**Zea mays LOC103643054 – peptidylprolyl isomerase**

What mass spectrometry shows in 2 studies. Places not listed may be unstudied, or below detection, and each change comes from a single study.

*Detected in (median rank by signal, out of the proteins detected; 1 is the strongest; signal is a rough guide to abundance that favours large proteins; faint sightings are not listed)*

- leaf: rank 240 of 1500 (2 studies, 130 to 360)

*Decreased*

- low nitrogen (10% N) vs high nitrogen (100% N) — leaves of popcorn inbred line P2 (high nitrogen use efficiency) at V6 stage — 2.8-fold (n=3)
- low nitrogen (10% N) vs high nitrogen (100% N) — leaves of popcorn inbred line L80 (low nitrogen use efficiency) at V6 stage — 2.4-fold (n=3)